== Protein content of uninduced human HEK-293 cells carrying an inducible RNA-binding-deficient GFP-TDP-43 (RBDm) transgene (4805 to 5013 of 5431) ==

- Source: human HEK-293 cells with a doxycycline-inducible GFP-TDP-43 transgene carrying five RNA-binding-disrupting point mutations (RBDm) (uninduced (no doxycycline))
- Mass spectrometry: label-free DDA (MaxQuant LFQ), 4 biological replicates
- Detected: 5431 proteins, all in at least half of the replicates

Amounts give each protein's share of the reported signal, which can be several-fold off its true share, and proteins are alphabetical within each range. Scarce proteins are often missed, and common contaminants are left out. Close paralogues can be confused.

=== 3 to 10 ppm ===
gene	protein_name
ACADS	Short-chain specific acyl-CoA dehydrogenase, mitochondrial
ACP6	Lysophosphatidic acid phosphatase type 6
ACSF3	Malonate--CoA ligase ACSF3, mitochondrial
ACTR6	Actin-related protein 6
ADAM17	Disintegrin and metalloproteinase domain-containing protein 17
ADAM9	Disintegrin and metalloproteinase domain-containing protein 9
ADAMTS1	A disintegrin and metalloproteinase with thrombospondin motifs 1
AGGF1	Angiogenic factor with G patch and FHA domains 1
AKAP11	A-kinase anchor protein 11
ALG6	Dolichyl pyrophosphate Man9GlcNAc2 alpha-1,3-glucosyltransferase
ALKBH4	Alpha-ketoglutarate-dependent dioxygenase alkB homolog 4
AMD1	S-adenosylmethionine decarboxylase proenzyme
AMFR	E3 ubiquitin-protein ligase AMFR
ANAPC4	Anaphase-promoting complex subunit 4
ANKRD27	Ankyrin repeat domain-containing protein 27
ANKRD46	Ankyrin repeat domain-containing protein 46
ANO10	Anoctamin-10
APAF1	Apoptotic protease-activating factor 1
APC	Adenomatous polyposis coli protein
ARHGAP12	Rho GTPase-activating protein 12
ARHGAP21	Rho GTPase-activating protein 21
ARL14EP	ARL14 effector protein
ARMC8	Armadillo repeat-containing protein 8
ARMCX2	Armadillo repeat-containing X-linked protein 2
AS3MT	Arsenite methyltransferase
ATP13A3	Polyamine-transporting ATPase 13A3
ATP6V0A2	V-type proton ATPase 116 kDa subunit a 2
AVL9	Late secretory pathway protein AVL9 homolog
BARGIN/SH3BP1	Bargin
BCS1L	Mitochondrial chaperone BCS1
Blasticidin_resistance	
BLTP2	Bridge-like lipid transfer protein family member 2
BORCS6	BLOC-1-related complex subunit 6
BRCA2	Breast cancer type 2 susceptibility protein
C15orf39	Uncharacterized protein C15orf39
C17orf75	Protein Njmu-R1
CADM4	Cell adhesion molecule 4
CCDC186	Coiled-coil domain-containing protein 186
CDK8	Cyclin-dependent kinase 8
CEBPB	CCAAT/enhancer-binding protein beta
CEP44	Centrosomal protein of 44 kDa
CHMP3	Charged multivesicular body protein 3
CHST14	Carbohydrate sulfotransferase 14
CLN5	Bis(monoacylglycero)phosphate synthase CLN5
CNNM4	Metal transporter CNNM4
CORO1A	Coronin-1A
CRAT	Carnitine O-acetyltransferase
CTDP1	RNA polymerase II subunit A C-terminal domain phosphatase
CUL7	Cullin-7
DCAF6	DDB1- and CUL4-associated factor 6
DGLUCY	D-glutamate cyclase, mitochondrial
DMAC2L	ATP synthase subunit s, mitochondrial
DNAJC12	DnaJ homolog subfamily C member 12
DNHD1	Dynein heavy chain domain-containing protein 1
DOCK1	Dedicator of cytokinesis protein 1
DTL	Denticleless protein homolog
DXO	Decapping and exoribonuclease protein
DYM	Dymeclin
EEF1AKMT1	EEF1A lysine methyltransferase 1
EME1	Structure-specific endonuclease subunit EME1
EXOC6B	Exocyst complex component 6B
FADS1	Acyl-CoA (8-3)-desaturase
FAH	Fumarylacetoacetase
FASTKD5	FAST kinase domain-containing protein 5, mitochondrial
FBXO21	F-box only protein 21
FBXO28	F-box only protein 28
FKBPL	FK506-binding protein-like
FOXO3B	Forkhead box protein O3B
FOXRED2	FAD-dependent oxidoreductase domain-containing protein 2
FRYL	Protein furry homolog-like
FSIP2	Fibrous sheath-interacting protein 2
GALNT1	Polypeptide N-acetylgalactosaminyltransferase 1
GDAP2	Ganglioside-induced differentiation-associated protein 2
GGNBP2	Gametogenetin-binding protein 2
GLB1L2	Beta-galactosidase-1-like protein 2
GMEB1	Glucocorticoid modulatory element-binding protein 1
GPBP1	Vasculin
GPRC5A	Retinoic acid-induced protein 3
GSTCD	Glutathione S-transferase C-terminal domain-containing protein
GTF2H3	General transcription factor IIH subunit 3
GTPBP6	Putative GTP-binding protein 6
HELB	DNA helicase B
Hygromycin_resistance	
ICE2	Little elongation complex subunit 2
IFI35	Interferon-induced 35 kDa protein
IFRD2	Interferon-related developmental regulator 2
IFT88	Intraflagellar transport protein 88 homolog
IKBKB	Inhibitor of nuclear factor kappa-B kinase subunit beta
ING4	Inhibitor of growth protein 4
INTS4	Integrator complex subunit 4
ITPR1	Inositol 1,4,5-trisphosphate-gated calcium channel ITPR1
ITSN2	Intersectin-2
JMJD1C	Probable JmjC domain-containing histone demethylation protein 2C
KAT2A/KAT2B	Histone acetyltransferase KAT2A
KCMF1	E3 ubiquitin-protein ligase KCMF1
KCTD9	BTB/POZ domain-containing protein KCTD9
KDM1B	Lysine-specific histone demethylase 2
KDM5A	Lysine-specific demethylase 5A
KEAP1	Kelch-like ECH-associated protein 1
KLHL7	Kelch-like protein 7
KMT2B	Histone-lysine N-methyltransferase 2B
KYAT1	Kynurenine--oxoglutarate transaminase 1
LARP1B	La-related protein 1B
LEF1	Lymphoid enhancer-binding factor 1
LGALS1	Galectin-1
LIAT1	Protein LIAT1
LIN9	Protein lin-9 homolog
LRIF1	Ligand-dependent nuclear receptor-interacting factor 1
LRR1	Leucine-rich repeat protein 1
LRRC8D	Volume-regulated anion channel subunit LRRC8D
MACO1	Macoilin
MAD2L2	Mitotic spindle assembly checkpoint protein MAD2B
MED26	Mediator of RNA polymerase II transcription subunit 26
METTL16	RNA N(6)-adenosine-methyltransferase METTL16
MGAT5	Alpha-1,6-mannosylglycoprotein 6-beta-N-acetylglucosaminyltransferase A
MOB2	MOB kinase activator 2
MRS2	Magnesium transporter MRS2 homolog, mitochondrial
MSRA	Mitochondrial peptide methionine sulfoxide reductase
MVK	Mevalonate kinase
MYBL2	Myb-related protein B
MYO5B	Unconventional myosin-Vb
MYO9B	Unconventional myosin-IXb
MYSM1	Deubiquitinase MYSM1
NARS2	Asparaginyl-tRNA synthetase
NCOA3	Nuclear receptor coactivator 3
NDUFA6	NADH dehydrogenase [ubiquinone] 1 alpha subcomplex subunit 6
NEK3	Serine/threonine-protein kinase Nek3
NFX1	Transcriptional repressor NF-X1
NME3	Nucleoside diphosphate kinase 3
NOPCHAP1	NOP protein chaperone 1
NUDT10/NUDT11	Diphosphoinositol polyphosphate phosphohydrolase 3-alpha
NUP42	Nucleoporin NUP42
OBI1	ORC ubiquitin ligase 1
OSBPL6	Oxysterol-binding protein-related protein 6
PARS2	Probable proline--tRNA ligase, mitochondrial
PAX6	Paired box protein Pax-6
PFKFB2	6-phosphofructo-2-kinase/fructose-2,6-bisphosphatase 2
PHF2	Lysine-specific demethylase PHF2
PHF23	PHD finger protein 23
PIK3R1	Phosphatidylinositol 3-kinase regulatory subunit alpha
PKIB	cAMP-dependent protein kinase inhibitor beta
PKP4	Plakophilin-4
PMM1	Phosphomannomutase 1
PMS2	Mismatch repair endonuclease PMS2
POMGNT2	Protein O-linked-mannose beta-1,4-N-acetylglucosaminyltransferase 2
PRKAA2	5'-AMP-activated protein kinase catalytic subunit alpha-2
PRPF18	Pre-mRNA-splicing factor 18
PRR12	Proline-rich protein 12
PUM2	Pumilio homolog 2
RANBP10	Ran-binding protein 10
RARS2	Probable arginine--tRNA ligase, mitochondrial
RBM38/RBM24	RNA-binding protein 38
RHOB	Rho-related GTP-binding protein RhoB
RNF167	E3 ubiquitin-protein ligase RNF167
RPS19BP1	Active regulator of SIRT1
RSL24D1	Probable ribosome biogenesis protein RLP24
RTL8A/RTL8C/RTL8B	Retrotransposon Gag-like protein 8A
RUFY2	RUN and FYVE domain-containing protein 2
RYBP	RING1 and YY1-binding protein
SCFD2	Sec1 family domain-containing protein 2
SDC4	Syndecan-4
SH3BP4	SH3 domain-binding protein 4
SHC1	SHC-transforming protein 1
SIX1	Homeobox protein SIX1
SLC33A1	Acetyl-coenzyme A transporter 1
SNAP47	Synaptosomal-associated protein 47
SNRNP48	U11/U12 small nuclear ribonucleoprotein 48 kDa protein
SNTB1	Beta-1-syntrophin
SQOR	Sulfide:quinone oxidoreductase, mitochondrial
SRSF8	Serine/arginine-rich splicing factor 8
SS18L2	SS18-like protein 2
STK38	Serine/threonine-protein kinase 38
STMN3	Stathmin-3
SVBP	Small vasohibin-binding protein
TAF1/TAF1L	Transcription initiation factor TFIID subunit 1
TANGO6	Transport and Golgi organization protein 6 homolog
TBPL1	TATA box-binding protein-like 1
TCF7L2/TCF7L1	Transcription factor 7-like 2
TDRD7	Tudor domain-containing protein 7
TENT4B	Terminal nucleotidyltransferase 4B
TEX2	Testis-expressed protein 2
TGOLN2	Trans-Golgi network integral membrane protein 2
TJAP1	Tight junction-associated protein 1
TMEM106B	Transmembrane protein 106B
TMEM223	Transmembrane protein 223
TMEM259	Membralin
TPBG	Trophoblast glycoprotein
TRMT11	tRNA (guanine(10)-N(2))-methyltransferase TRMT11
TRMT61B	tRNA (adenine(58)-N(1))-methyltransferase, mitochondrial
TSPAN6	Tetraspanin-6
TTYH3	Protein tweety homolog 3
UBN2	Ubinuclein-2
UBP1	Upstream-binding protein 1
ULBP3	UL16-binding protein 3
UPRT	Uracil phosphoribosyltransferase homolog
USP20	Ubiquitin carboxyl-terminal hydrolase 20
VAMP4	Vesicle-associated membrane protein 4
VKORC1L1	Vitamin K epoxide reductase complex subunit 1-like protein 1
VPS37A	Vacuolar protein sorting-associated protein 37A
VRK3	Serine/threonine-protein kinase VRK3
WBP4	WW domain-binding protein 4
WDR83	WD repeat domain-containing protein 83
WLS	Protein wntless homolog
YAE1	Protein YAE1 homolog
YIPF3	Protein YIPF3
ZBTB2	Zinc finger and BTB domain-containing protein 2
ZC2HC1A	Zinc finger C2HC domain-containing protein 1A
ZHX2	Zinc fingers and homeoboxes protein 2
ZNF217	Zinc finger protein 217